Pseudomonas putida PP_2223 – Uncharacterized protein

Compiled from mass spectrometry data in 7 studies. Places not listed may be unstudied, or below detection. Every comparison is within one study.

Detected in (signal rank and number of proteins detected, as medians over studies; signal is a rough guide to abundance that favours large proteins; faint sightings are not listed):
  cultured cells [no. 1200 of 2000 (7 studies, 940 to 1700)]

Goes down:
  acetate vs glucose as carbon source [Pseudomonas putida KT2440 wild-type strain cultures]: quantified only in WT glucose (n=3)
  CRISPRi PP_0751+PP_0815+PP_4189 vs control strain [Pseudomonas putida KT2440 CRISPRi strains engineered for isoprenol production]: 1.6× (n=3)
  CRISPRi PP_0751+PP_4192 vs control strain [Pseudomonas putida KT2440 CRISPRi strains engineered for isoprenol production]: 1.8× (n=3)
  CRISPRi PP_0812+PP_0813+PP_1317 vs control strain [Pseudomonas putida KT2440 CRISPRi strains engineered for isoprenol production]: 1.8× (n=3)
  CRISPRi PP_0812+PP_0813+PP_4189 vs control strain [Pseudomonas putida KT2440 CRISPRi strains engineered for isoprenol production]: 2× (n=3)